**RPL7 Large ribosomal subunit protein uL30, Felis catus**

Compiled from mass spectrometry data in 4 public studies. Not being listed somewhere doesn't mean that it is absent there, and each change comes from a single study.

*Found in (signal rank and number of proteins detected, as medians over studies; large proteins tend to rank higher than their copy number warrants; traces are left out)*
oocytes  rank 390 of 3200 (1 study)
connective tissue  rank 300 of 1800 (1 study)
skeletal muscle  rank 440 of 2100 (1 study)
renal medulla  rank 610 of 2400 (1 study)
renal cortex  rank 1100 of 2600 (1 study)
blood serum  rank 1100 of 1600 (1 study)